== Proteome of the column (body wall) of the sea anemone Actinia fragacea (rows 1–407 of 814) ==

The column is the muscular body wall of a sea anemone, joining the oral disc and tentacles to the pedal disc. Tissue was dissected from specimens of the strawberry anemone Actinia fragacea collected on the Portuguese coast. There is no genome for this species, so proteins were identified against gene models of the related Actinia tenebrosa and other cnidarians, and their names come from homology.

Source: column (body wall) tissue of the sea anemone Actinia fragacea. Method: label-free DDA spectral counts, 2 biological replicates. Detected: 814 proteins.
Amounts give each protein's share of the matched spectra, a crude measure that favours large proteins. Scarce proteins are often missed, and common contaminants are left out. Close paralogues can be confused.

Rank	Gene name	Name	Abundance (%)	Seen in
1	LOC116302485	Major antigen-like	4.5	2/2
2	LOC116305872	Filamin-A-like	1.9	2/2
3	LOC116301916	Actin, cytoplasmic-like	1.9	2/2
4	LOC116308157	Spectrin alpha chain, non-erythrocytic 1-like	1.6	2/2
5	LOC116290938	Uncharacterized protein LOC116290938	1.5	2/2
6	B9W5G6	DELTA-actitoxin-Afr1a	1.2	2/2
7	LOC116298974	Microtubule-associated protein futsch-like	1.1	2/2
8	LOC116290061	Spectrin beta chain	1	2/2
9	LOC116299520	Myosin heavy chain, striated muscle-like isoform X1	0.95	2/2
10	LOC116303960	Uncharacterized protein LOC116303960	0.93	2/2
11	LOC116305383	Protocadherin-like protein	0.91	2/2
12	LOC116293413	Mucin-5AC-like	0.86	2/2
13	LOC116306312	Uncharacterized protein LOC116306312	0.81	2/2
14	LOC116287602	GFP-like non-fluorescent chromoprotein FP595	0.76	2/2
15	LOC116303497	Tubulin beta chain	0.74	2/2
16	LOC116292858	Failed axon connections homolog	0.61	2/2
17	LOC116308019	Nesprin-1-like	0.61	2/2
18	LOC116307794	Myosin-10-like	0.6	2/2
19	LOC116303629	Tropomyosin-like	0.57	2/2
20	LOC116297261	Hemicentin-1-like	0.57	2/2
21	LOC116297526	Enolase	0.54	2/2
22	LOC116294619	Betaine--homocysteine S-methyltransferase 1-like	0.54	2/2
23	LOC116302483	Major antigen-like	0.49	2/2
24	A0A515MEN7	DELTA-actitoxin-Afr1c	0.49	2/2
25	LOC116303070	phosphoenolpyruvate carboxykinase (GTP)	0.49	2/2
26	LOC116288771	Fructose-bisphosphate aldolase	0.46	2/2
27	LOC116309075	RNA-binding protein 25-like isoform X1	0.46	2/2
28	LOC116309061	Calmodulin-like protein 12	0.45	2/2
29	LOC116300252	Gelsolin-like protein 1 isoform X1	0.45	2/2
30	LOC116287130	Uncharacterized protein LOC116287130 isoform X1	0.45	2/2
31	LOC116300146	Glyceraldehyde-3-phosphate dehydrogenase	0.44	2/2
32	LOC116307796	Aminopeptidase	0.44	2/2
33	LOC116286544	Fibronectin type III domain-containing protein-like	0.44	2/2
34	LOC116305986	Actin, cytoplasmic-like	0.43	2/2
35	LOC116296285	Lethal(2) giant larvae protein homolog 1-like isoform X1	0.42	2/2
36	LOC116300251	Gelsolin-like protein 1	0.4	2/2
37	LOC116288075	Titin-like isoform X3	0.4	2/2
38	LOC116305499	Neurogenic locus notch homolog protein 1-like isoform X1	0.39	2/2
39	LOC116286477	ZP domain-containing protein-like	0.39	2/2
40	LOC116295432	EGF and laminin G domain-containing protein-like	0.39	2/2
41	LOC116302482	Major antigen-like	0.38	2/2
42	LOC116288924	Band 4.1-like protein 1	0.38	2/2
43	LOC116295368	Protein disulfide-isomerase	0.37	2/2
44	LOC116304195	Talin-2-like	0.35	2/2
45	LOC116288695	Tubulin alpha chain	0.34	2/2
46	LOC116302420	Aminopeptidase W07G4.4	0.34	2/2
47	LOC116290152	Ankyrin-3-like	0.33	2/2
48	LOC116308055	PDZ and LIM domain protein 5-like isoform X1	0.33	2/2
49	LOC116300772	Catalase	0.32	2/2
50	LOC116291719	Aspartate aminotransferase	0.3	2/2
51	LOC116295717	Tropomyosin-2-like	0.3	2/2
52	LOC116297027	Alpha-actinin-1-like	0.29	2/2
53	LOC116305326	Superoxide dismutase	0.29	2/2
54	LOC116288647	Heat shock cognate 71 kDa protein	0.29	2/2
55	LOC116290231	Uncharacterized protein LOC116290231	0.28	2/2
56	LOC116307765	dihydropyrimidinase	0.28	2/2
57	LOC116301251	Glutamate dehydrogenase	0.28	2/2
58	LOC116294961	Reticulocalbin-3	0.27	2/2
59	LOC116294986	Uncharacterized protein LOC116294986	0.27	2/2
60	LOC116289407	Histone H4	0.27	2/2
61	LOC116307316	Cytosolic non-specific dipeptidase-like isoform X1	0.26	2/2
62	LOC116297729	Protein CutA homolog	0.26	2/2
63	LOC116295890	Reticulocalbin-3	0.26	2/2
64	LOC116309065	Calmodulin-like isoform X1	0.26	2/2
65	LOC116302598	Myophilin-like isoform X1	0.25	2/2
66	LOC116297504	Betaine--homocysteine S-methyltransferase 1-like isoform X1	0.25	2/2
67	LOC116296815	Alpha-adducin-like	0.25	2/2
68	LOC116301747	ZP domain-containing protein-like isoform X1	0.25	2/2
69	LOC116289168	Retinal dehydrogenase 1-like	0.25	2/2
70	LOC116305731	Neurocalcin homolog isoform X1	0.25	2/2
71	LOC116303168	Radixin-like	0.24	2/2
72	LOC116287940	Beta-hexosaminidase	0.24	2/2
73	LOC116299474	CD109 antigen	0.24	2/2
74	LOC116290234	Transgelin	0.24	2/2
75	LOC116305655	Calmodulin-like protein 12	0.24	2/2
76	LOC116288938	2-iminobutanoate/2-iminopropanoate deaminase-like isoform X2	0.24	2/2
77	LOC116287308	Tropomyosin-2-like	0.24	2/2
78	LOC116297489	Myosin-2 essential light chain-like	0.23	2/2
79	LOC116290139	Uncharacterized protein LOC116290139	0.23	2/2
80	LOC116293823	Vinculin	0.22	2/2
81	LOC116304787	14-3-3-like protein	0.22	2/2
82	LOC116300507	Alanine--glyoxylate aminotransferase	0.21	2/2
83	LOC116300248	Gelsolin-like protein 1	0.21	2/2
84	LOC116296731	60 kDa heat shock protein, mitochondrial-like	0.21	2/2
85	LOC116306424	Calbindin-32-like isoform X1	0.21	2/2
86	LOC116302270	Fasciclin-2-like isoform X1	0.21	2/2
87	LOC116288528	Aspartate aminotransferase, mitochondrial	0.21	2/2
88	LOC116306377	Cysteine and glycine-rich protein 1-like	0.2	2/2
89	LOC116295461	Serine hydroxymethyltransferase	0.2	2/2
90	LOC116292719	Calpain-B-like isoform X1	0.2	2/2
91	LOC116304863	Endoplasmin-like	0.2	2/2
92	LOC116288230	S-(hydroxymethyl)glutathione dehydrogenase	0.2	2/2
93	LOC116299620	Deleted in malignant brain tumors 1 protein-like	0.2	2/2
94	LOC116288814	Phosphotriesterase-related protein-like	0.19	2/2
95	LOC116292641	AP complex subunit beta	0.19	2/2
96	LOC116287676	scavenger receptor cysteine-rich domain superfamily protein-like	0.19	2/2
97	LOC116305101	ATP synthase subunit beta	0.19	2/2
98	LOC116303049	Actin-like	0.19	2/2
99	LOC116295971	Profilin	0.19	2/2
100	LOC116303099	Aminopeptidase	0.19	2/2
101	LOC116299150	Calcyphosin-like protein	0.18	2/2
102	LOC116290940	Uncharacterized protein LOC116290940 isoform X2	0.18	2/2
103	LOC116302103	Ubiquitin-ribosomal protein eS31 fusion protein	0.18	2/2
104	LOC116300885	Na(+)/H(+) exchange regulatory cofactor NHE-RF1-like	0.17	2/2
105	LOC116307343	Calreticulin	0.17	2/2
106	LOC116301044	Ribosome-binding protein 1-like	0.17	2/2
107	LOC116298213	Endoplasmic reticulum chaperone BIP	0.17	2/2
108	LOC116294664	Uncharacterized protein LOC116294664 isoform X1	0.17	2/2
109	LOC116303332	Clathrin heavy chain	0.16	1/2
110	LOC116296688	Uncharacterized protein LOC116296688	0.16	1/2
111	LOC116304834	Peroxiredoxin-6-like	0.16	2/2
112	LOC116305200	Trefoil factor 2-like	0.16	2/2
113	LOC116293545	Multifunctional fusion protein	0.16	2/2
114	LOC116307187	Tight junction protein ZO-1-like isoform X1	0.16	2/2
115	LOC116289070	Uncharacterized protein LOC116289070	0.15	2/2
116	LOC116307088	Uncharacterized protein LOC116307088	0.15	2/2
117	LOC116292546	Golgi apparatus protein 1-like isoform X1	0.15	2/2
118	LOC116307973	phosphoglucomutase (alpha-D-glucose-1,6-bisphosphate-dependent)	0.15	2/2
119	LOC116288374	Malate dehydrogenase	0.15	2/2
120	LOC116303828	Heat shock protein homolog	0.15	2/2
121	LOC116299878	Tropomodulin-1-like	0.15	2/2
122	LOC116301312	Histidine triad nucleotide-binding protein 1-like	0.15	2/2
123	LOC116288931	Flotillin-2a-like	0.14	2/2
124	LOC116302469	Myosin regulatory light polypeptide 9-like	0.14	2/2
125	LOC116302752	vesicle-fusing ATPase	0.14	1/2
126	LOC116298675	Actin-interacting protein 1	0.14	2/2
127	LOC116294251	peptidylprolyl isomerase	0.14	2/2
128	LOC116290559	Peptidyl-glycine alpha-amidating monooxygenase B-like isoform X1	0.14	2/2
129	LOC116306163	Probable aminopeptidase NPEPL1	0.14	2/2
130	LOC116302738	Ras-related protein Rab-1A	0.14	2/2
131	LOC116295452	Aspartyl aminopeptidase	0.14	2/2
132	LOC116301984	HIV Tat-specific factor 1-like	0.14	2/2
133	LOC116287806	Dihydrolipoyl dehydrogenase	0.14	2/2
134	LOC116287870	Malate dehydrogenase	0.14	2/2
135	LOC116298759	Tubulin polymerization-promoting protein family member 2-like	0.14	2/2
136	LOC116295665	Proteasome subunit beta	0.14	2/2
137	LOC116305270	Chloride intracellular channel exc-4-like	0.14	2/2
138	P61915	DELTA-actitoxin-Ate1a	0.14	2/2
139	LOC116299112	Adenosylhomocysteinase	0.14	2/2
140	LOC116305239	Endothelin-converting enzyme homolog isoform X1	0.14	2/2
141	LOC116290008	Uncharacterized protein LOC116290008	0.14	2/2
142	LOC116297236	Fascin	0.14	2/2
143	LOC116291873	Myosin-2 essential light chain-like	0.13	2/2
144	LOC116297910	Uncharacterized protein LOC116297910	0.13	2/2
145	LOC116303713	Melanotransferrin-like	0.13	2/2
146	LOC116299049	Glycine-rich RNA-binding protein-like isoform X1	0.13	2/2
147	LOC116296524	EF-hand domain-containing protein D2-like	0.13	2/2
148	LOC116306116	Uncharacterized protein LOC116306116	0.13	2/2
149	LOC116292009	ES1 protein homolog, mitochondrial-like	0.13	2/2
150	LOC116308481	Annexin	0.13	2/2
151	LOC116308659	Retinal dehydrogenase 1-like	0.13	2/2
152	LOC116293864	Src substrate cortactin-like	0.13	2/2
153	LOC116301417	Ras-related protein Rab-7a	0.13	2/2
154	LOC116295159	Uncharacterized protein LOC116295159	0.13	2/2
155	LOC116292297	Adenylyl cyclase-associated protein	0.13	2/2
156	LOC116302337	thioredoxin-dependent peroxiredoxin	0.13	2/2
157	LOC116299831	Catenin alpha-2-like	0.13	1/2
158	LOC116296709	Adseverin-like	0.13	2/2
159	LOC116297462	Sorting nexin-2	0.13	2/2
160	LOC116294079	Metalloendopeptidase	0.13	2/2
161	LOC116299999	Phosphoglycerate kinase	0.13	2/2
162	LOC116299282	ATP synthase subunit alpha	0.13	2/2
163	LOC116301526	Methanethiol oxidase	0.13	2/2
164	LOC116301744	ZP domain-containing protein-like	0.13	2/2
165	LOC116288077	Death-associated protein kinase 3-like	0.12	2/2
166	LOC116303176	SH3 domain-binding glutamic acid-rich-like protein	0.12	2/2
167	LOC116306141	Natterin-4-like	0.12	2/2
168	LOC116286621	Uncharacterized protein LOC116286621	0.12	2/2
169	LOC116299766	Four and a half LIM domains protein 2-like	0.12	2/2
170	LOC116306100	Lamin-A-like isoform X1	0.12	2/2
171	LOC116288480	Uncharacterized protein LOC116288480 isoform X1	0.12	2/2
172	LOC116296092	Alpha-1,4 glucan phosphorylase	0.12	1/2
173	LOC116300557	Proteasome subunit alpha type	0.12	2/2
174	LOC116301725	Heat shock protein HSP 90-alpha-like	0.12	2/2
175	LOC116293213	Myosin regulatory light chain 12B-like	0.12	2/2
176	LOC116291022	Uncharacterized protein LOC116291022	0.12	2/2
177	LOC116297553	Nucleoside diphosphate kinase	0.12	2/2
178	LOC116291854	Coadhesin-like	0.12	2/2
179	LOC116303826	Heat shock protein beta-6-like	0.12	2/2
180	LOC116302668	Uncharacterized protein LOC116302668	0.12	2/2
181	LOC116296008	Reticulocalbin-3	0.12	2/2
182	LOC116286391	Propionyl-CoA carboxylase alpha chain, mitochondrial	0.11	1/2
183	LOC116302387	Trichohyalin-like isoform X1	0.11	2/2
184	LOC116295459	Fumarylacetoacetase	0.11	2/2
185	LOC116297751	Microtubule-associated protein 1B-like	0.11	2/2
186	LOC116299823	Counting factor 60-like	0.11	2/2
187	LOC116286817	Propionyl-CoA carboxylase beta chain, mitochondrial	0.11	2/2
188	A0A6P8HC43	Actinia tenebrosa protease inhibitors	0.11	2/2
189	LOC116290246	Transgelin-3-like	0.11	2/2
190	LOC116306378	Branched-chain-amino-acid aminotransferase	0.11	2/2
191	LOC116308773	Copper transport protein ATOX1	0.11	2/2
192	LOC116291292	Alpha-adducin-like	0.11	2/2
193	LOC116298753	Tauropine dehydrogenase-like	0.11	2/2
194	LOC116291913	Uncharacterized protein LOC116291913	0.11	2/2
195	LOC116289924	Carboxypeptidase Q	0.11	2/2
196	LOC116299225	Proteasome subunit beta	0.11	2/2
197	LOC116304096	Uncharacterized protein LOC116304096	0.11	2/2
198	LOC116297886	Uncharacterized protein LOC116297886	0.11	2/2
199	LOC116287876	Serine/threonine-protein phosphatase	0.11	2/2
200	LOC116295375	Rho GDP-dissociation inhibitor 3	0.11	2/2
201	LOC116293104	Xaa-Pro dipeptidase	0.11	2/2
202	LOC116288024	GPI-anchored protein pfl2	0.11	2/2
203	LOC116288228	Inorganic pyrophosphatase	0.1	2/2
204	LOC116286781	Myotrophin-like	0.1	2/2
205	LOC116307112	Myotrophin-like	0.1	2/2
206	LOC116290232	Uncharacterized protein LOC116290232	0.1	2/2
207	LOC116292528	Superoxide dismutase	0.1	2/2
208	LOC116302201	Fumarylacetoacetate hydrolase domain-containing protein 2-like	0.1	2/2
209	LOC116293607	Glutamic acid-rich protein-like	0.1	2/2
210	LOC116290039	Uncharacterized protein LOC116290039	0.1	2/2
211	LOC116287637	Glyoxylate reductase/hydroxypyruvate reductase	0.1	2/2
212	LOC116306425	Uncharacterized protein LOC116306425 isoform X1	0.1	2/2
213	LOC116290673	Actin-depolymerizing factor 3-like	0.1	2/2
214	LOC116301145	Dynactin subunit 2-B-like	0.1	2/2
215	LOC116290080	Far upstream element-binding protein 3-like isoform X1	0.1	2/2
216	LOC116303199	Uncharacterized protein LOC116303199	0.1	2/2
217	LOC116306131	Methylmalonyl-CoA epimerase, mitochondrial	0.1	2/2
218	LOC116295784	MAGUK p55 subfamily member 6-like isoform X1	0.1	1/2
219	LOC116287357	Uncharacterized protein LOC116287357	0.1	1/2
220	LOC116301742	Extended synaptotagmin-2-A-like isoform X1	0.1	1/2
221	LOC116308665	Flotillin-1-like	0.1	1/2
222	LOC116295482	Adenylyl cyclase-associated protein 1-like isoform X1	0.099	2/2
223	LOC116305384	protein disulfide-isomerase	0.099	2/2
224	LOC116294897	Proteasome subunit alpha type	0.098	2/2
225	LOC116306328	Uncharacterized protein LOC116306328	0.098	2/2
226	LOC116308233	Prefoldin subunit 6-like	0.098	2/2
227	LOC116305876	Cellular nucleic acid-binding protein-like	0.098	2/2
228	LOC116300054	Calmodulin-like	0.098	2/2
229	LOC116295656	UPF0577 protein KIAA1324-like	0.098	2/2
230	LOC116301225	Sorting nexin	0.097	2/2
231	LOC116301142	14-3-3-like protein 2	0.097	2/2
232	LOC116299765	60S acidic ribosomal protein P0	0.097	2/2
233	LOC116303639	Isocitrate dehydrogenase	0.097	2/2
234	LOC116297980	Sodium/potassium-transporting ATPase subunit alpha	0.097	2/2
235	LOC116297962	Integrin alpha-6-like isoform X1	0.096	2/2
236	LOC116291980	ADAM10 endopeptidase	0.096	2/2
237	LOC116300238	Transaldolase	0.096	2/2
238	LOC116288169	Acidic leucine-rich nuclear phosphoprotein 32 family member B-like	0.093	2/2
239	LOC116308302	Lipoxygenase homology domain-containing protein 1-like	0.093	2/2
240	LOC116297632	Acetyltransferase component of pyruvate dehydrogenase complex	0.093	2/2
241	LOC116306387	Fimbrin	0.093	1/2
242	LOC116294985	Uncharacterized protein LOC116294985	0.092	2/2
243	LOC116297894	Drebrin-like protein B	0.092	2/2
244	LOC116294017	Actin, non-muscle 6.2-like	0.092	2/2
245	LOC116286467	14-3-3-like protein 2	0.092	2/2
246	LOC116289900	Uncharacterized protein LOC116289900	0.092	2/2
247	LOC116304740	Alpha-N-acetylglucosaminidase	0.091	2/2
248	LOC116301284	Fibrillin-2-like	0.091	2/2
249	LOC116290256	Sorbitol dehydrogenase	0.091	2/2
250	LOC116301660	Rab GDP dissociation inhibitor	0.09	2/2
251	LOC116298139	heme oxygenase (biliverdin-producing)	0.09	2/2
252	LOC116299275	Nascent polypeptide-associated complex subunit alpha-like	0.089	2/2
253	LOC116298803	Integumentary mucin C.1-like	0.089	2/2
254	LOC116286470	Lysosomal aspartic protease-like	0.089	2/2
255	LOC116304938	PC3-like endoprotease variant B	0.088	2/2
256	LOC116307355	Tropomyosin-1-like	0.087	2/2
257	LOC116299369	Costars family protein v1g158749-like	0.087	2/2
258	LOC116300404	alanine transaminase	0.087	2/2
259	LOC116300074	LIM and SH3 domain protein Lasp-like	0.086	2/2
260	LOC116303172	SH3 domain-binding glutamic acid-rich-like protein 3	0.086	2/2
261	LOC116304662	Neutral and basic amino acid transport protein rBAT-like	0.086	2/2
262	LOC116298724	Uncharacterized protein LOC116298724	0.086	2/2
263	LOC116287174	Death-associated protein 1-like	0.086	2/2
264	LOC116290839	FK506-binding protein 5-like	0.086	2/2
265	LOC116300296	serine--tRNA ligase	0.086	1/2
266	LOC116302554	Uncharacterized protein LOC116302554	0.085	2/2
267	LOC116296946	Stress-induced-phosphoprotein 1	0.085	2/2
268	LOC116300524	Collagen alpha-1(XII) chain-like	0.085	2/2
269	LOC116302120	GFP-like non-fluorescent chromoprotein FP595	0.084	2/2
270	LOC116308487	Serine/threonine-protein phosphatase	0.084	2/2
271	LOC116294644	E1 ubiquitin-activating enzyme	0.083	2/2
272	LOC116295442	Large ribosomal subunit protein uL14	0.082	2/2
273	LOC116292711	Reticulon-like protein	0.082	2/2
274	LOC116298439	Enoyl-CoA hydratase, mitochondrial	0.082	2/2
275	LOC116304410	Triosephosphate isomerase	0.082	2/2
276	LOC116290923	thioredoxin-dependent peroxiredoxin	0.081	1/2
277	LOC116292777	Vitelline membrane outer layer protein 1 homolog	0.08	2/2
278	LOC116296661	Uncharacterized protein LOC116296661	0.08	2/2
279	LOC116305206	Sorcin-like isoform X1	0.08	2/2
280	LOC116308865	Glutamic acid-rich protein-like	0.079	2/2
281	LOC116294308	Pyruvate dehydrogenase E1 component subunit alpha	0.079	2/2
282	LOC116295494	A disintegrin and metalloproteinase with thrombospondin motifs 18-like	0.079	2/2
283	LOC116304391	Titin-like	0.079	2/2
284	LOC116288807	4-hydroxyphenylpyruvate dioxygenase	0.079	2/2
285	LOC116302681	Dipeptidyl peptidase 2-like	0.079	2/2
286	LOC116299279	Fructose-1,6-bisphosphatase isozyme 2	0.079	2/2
287	LOC116289167	Aldehyde dehydrogenase, mitochondrial-like	0.077	2/2
288	LOC116291989	coproporphyrinogen oxidase	0.077	2/2
289	LOC116305057	Sorbin and SH3 domain-containing protein 1 homolog isoform X1	0.077	2/2
290	LOC116287411	Uncharacterized protein LOC116287411 isoform X1	0.076	2/2
291	LOC116300021	Pyruvate kinase	0.076	2/2
292	LOC116294984	Serine hydroxymethyltransferase	0.075	2/2
293	LOC116299669	Cuticle collagen 1-like	0.075	2/2
294	LOC116286849	dCMP deaminase	0.075	2/2
295	LOC116296163	Uncharacterized protein LOC116296163 isoform X1	0.075	2/2
296	LOC116307079	Ectonucleoside triphosphate diphosphohydrolase 1-like	0.075	2/2
297	LOC116301252	40S ribosomal protein S3	0.073	2/2
298	LOC116294151	Elongation factor 1-alpha	0.073	2/2
299	LOC116300132	Uncharacterized protein ZK643.6-like	0.073	2/2
300	LOC116301898	Adenylate kinase	0.073	2/2
301	LOC116302246	2,3-bisphosphoglycerate-independent phosphoglycerate mutase	0.073	2/2
302	LOC116289045	Alpha-mannosidase	0.072	2/2
303	LOC116304731	Programmed cell death protein 5	0.072	2/2
304	LOC116288450	Glyoxalase 3-like	0.072	2/2
305	LOC116302216	Glutamate dehydrogenase	0.072	2/2
306	LOC116306789	Xanthine dehydrogenase/oxidase-like isoform X1	0.072	2/2
307	LOC116294387	fumarate hydratase	0.071	1/2
308	LOC116293930	RNA helicase	0.071	1/2
309	LOC116294198	Translation elongation factor 2-like	0.071	1/2
310	LOC116305890	10-formyltetrahydrofolate dehydrogenase	0.071	1/2
311	LOC116296503	Glutathione S-transferase DHAR1, mitochondrial-like	0.071	1/2
312	LOC116299632	Calcium-binding protein LPS1-alpha-like	0.07	2/2
313	LOC116305411	Translocon-associated protein subunit alpha	0.07	2/2
314	LOC116296690	small monomeric GTPase	0.07	2/2
315	LOC116287354	Small ribosomal subunit protein eS1	0.07	2/2
316	LOC116307163	Tubulin-specific chaperone A	0.07	2/2
317	LOC116291087	Ribokinase	0.07	2/2
318	LOC116305465	Ras-like GTP-binding protein RHO	0.07	2/2
319	LOC116294716	Nck-associated protein 1 homolog isoform X2	0.069	1/2
320	LOC116286447	Cytochrome c oxidase subunit 5A, mitochondrial	0.069	2/2
321	LOC116303995	RNA helicase	0.069	2/2
322	LOC116304926	Endophilin-B1-like isoform X1	0.069	2/2
323	LOC116290901	Vigilin-like	0.069	2/2
324	LOC116297525	Guanine nucleotide-binding protein subunit beta-1	0.069	2/2
325	LOC116302693	ATP synthase subunit d, mitochondrial	0.069	2/2
326	LOC116306201	Actin-related protein 3	0.069	2/2
327	LOC116306406	Proteasome subunit beta	0.068	2/2
328	LOC116303270	Pyruvate dehydrogenase E1 component subunit beta	0.068	2/2
329	LOC116289813	15-hydroxyprostaglandin dehydrogenase	0.068	2/2
330	LOC116300389	Charged multivesicular body protein 4b-like	0.068	2/2
331	LOC116290964	Dehydrogenase/reductase SDR family member 6	0.068	2/2
332	LOC116300544	Proteasome subunit alpha type	0.068	2/2
333	LOC116300756	Skeletal aspartic acid-rich protein 2-like isoform X1	0.068	2/2
334	LOC116295164	Uncharacterized protein LOC116295164	0.068	2/2
335	LOC116289169	Proteasome subunit beta	0.068	2/2
336	LOC116293576	Cytochrome c oxidase subunit 5B, mitochondrial-like	0.066	2/2
337	LOC116305864	Uncharacterized protein LOC116305864	0.066	2/2
338	LOC116306921	40S ribosomal protein S10-like	0.066	2/2
339	LOC116297513	Thimet oligopeptidase-like	0.066	2/2
340	LOC116295876	Osteoclast-stimulating factor 1	0.066	2/2
341	LOC116301113	Alanine--glyoxylate aminotransferase	0.066	2/2
342	LOC116304635	dihydroxy-acid dehydratase	0.065	2/2
343	LOC116288625	Prolyl endopeptidase FAP-like isoform X1	0.065	2/2
344	LOC116294833	Uroporphyrinogen decarboxylase	0.065	2/2
345	LOC116289442	Uncharacterized protein LOC116289442	0.065	2/2
346	LOC116296482	Allograft inflammatory factor 1-like isoform X1	0.065	2/2
347	LOC116288205	NACHT domain- and WD repeat-containing protein 1-like isoform X1	0.064	1/2
348	LOC116298045	6-phosphogluconate dehydrogenase, decarboxylating	0.064	1/2
349	LOC116302426	Uncharacterized protein ZK1073.1-like	0.064	1/2
350	LOC116291825	Prefoldin subunit 2-like	0.063	2/2
351	LOC116291172	Small ribosomal subunit protein uS5	0.063	2/2
352	LOC116307235	Malate synthase	0.063	2/2
353	LOC116291404	Eukaryotic translation initiation factor 5A	0.063	2/2
354	LOC116302651	Y-box-binding protein 1-like	0.063	2/2
355	LOC116295914	40S ribosomal protein S12	0.063	2/2
356	LOC116296372	40S ribosomal protein S7	0.063	2/2
357	LOC116295917	Bleomycin hydrolase	0.063	2/2
358	LOC116301324	Deleted in malignant brain tumors 1 protein-like	0.063	2/2
359	LOC116298539	Voltage-dependent anion-selective channel protein 2-like	0.061	2/2
360	LOC116295133	Uncharacterized protein LOC116295133	0.061	2/2
361	LOC116287358	Uncharacterized protein LOC116287358 isoform X1	0.061	2/2
362	LOC116303935	S-adenosylmethionine synthase	0.061	2/2
363	LOC116307496	Receptor expression-enhancing protein	0.061	2/2
364	LOC116293127	Uncharacterized protein LOC116293127	0.061	2/2
365	LOC116299093	Carboxylic ester hydrolase	0.061	2/2
366	LOC116296751	Caldesmon-like isoform X1	0.061	2/2
367	LOC116308110	Ribose-phosphate pyrophosphokinase 4-like	0.061	2/2
368	LOC116305713	Cathepsin L1-like	0.061	2/2
369	LOC116287700	Acetyl-coenzyme A synthetase	0.061	2/2
370	LOC116286317	Uncharacterized protein LOC116286317	0.061	2/2
371	LOC116304236	Uncharacterized protein LOC116304236	0.061	2/2
372	LOC116294454	Citrate synthase	0.061	2/2
373	LOC116308103	Protein/nucleic acid deglycase DJ-1-like	0.061	2/2
374	LOC116308551	Amine oxidase	0.061	2/2
375	LOC116290092	Tumor protein D54-like isoform X1	0.061	2/2
376	LOC116301420	Uncharacterized protein LOC116301420	0.059	2/2
377	LOC116297837	60S ribosomal protein L13	0.059	2/2
378	LOC116288312	Hsc70-interacting protein-like isoform X1	0.059	2/2
379	LOC116294842	ATP synthase F(1) complex subunit delta, mitochondrial	0.059	2/2
380	LOC116286995	Peptidyl-prolyl cis-trans isomerase	0.059	2/2
381	LOC116308666	40S ribosomal protein S5	0.059	2/2
382	LOC116290565	Uncharacterized protein LOC116290565	0.059	2/2
383	LOC116289815	Glucose-6-phosphate isomerase	0.059	2/2
384	LOC116299336	Uncharacterized protein LOC116299336	0.059	2/2
385	LOC116302200	T-complex protein 1 subunit eta	0.057	1/2
386	LOC116293968	Leukocyte elastase inhibitor-like	0.057	1/2
387	LOC116287567	T-complex protein 1 subunit delta	0.057	1/2
388	LOC116302708	5'-nucleotidase	0.057	1/2
389	LOC116298808	Cullin-associated NEDD8-dissociated protein 1-like isoform X1	0.057	1/2
390	LOC116290694	T-complex protein 1 subunit theta	0.057	1/2
391	LOC116295044	Actin, cytoplasmic 1-like	0.057	1/2
392	LOC116305455	transketolase	0.057	1/2
393	LOC116308679	Guanylate-binding protein 2-like	0.057	1/2
394	LOC116294080	Tubulin alpha chain	0.057	1/2
395	LOC116306151	SAP domain-containing ribonucleoprotein-like	0.056	2/2
396	LOC116296428	Beta-galactosidase	0.056	2/2
397	LOC116303499	Actin-related protein 2/3 complex subunit 5	0.056	2/2
398	LOC116301760	Large ribosomal subunit protein eL22	0.056	2/2
399	LOC116288178	Ras-related protein Rab-11A	0.056	2/2
400	LOC116291996	Uncharacterized protein LOC116291996	0.056	2/2
401	LOC116298102	Ribosomal protein	0.056	2/2
402	LOC116301688	Plasminogen activator inhibitor 1 RNA-binding protein-like isoform X1	0.056	2/2
403	LOC116294882	Barrier-to-autointegration factor-like protein	0.056	2/2
404	LOC116290685	40S ribosomal protein S4	0.056	2/2
405	LOC116298880	Small ribosomal subunit protein uS4	0.056	2/2
406	LOC116298505	UV excision repair protein RAD23	0.056	2/2
407	LOC116295643	Integrin beta	0.056	2/2

Large cytoskeletal proteins lead the list, including filamin-like, cytoplasmic actin-like and spectrin chains, alongside a coiled-coil 'major antigen-like' protein. The pore-forming actinoporins DELTA-actitoxin-Afr1a and Afr1c are among the abundant proteins, as is a GFP-like non-fluorescent chromoprotein, a pigment protein family known from sea anemones.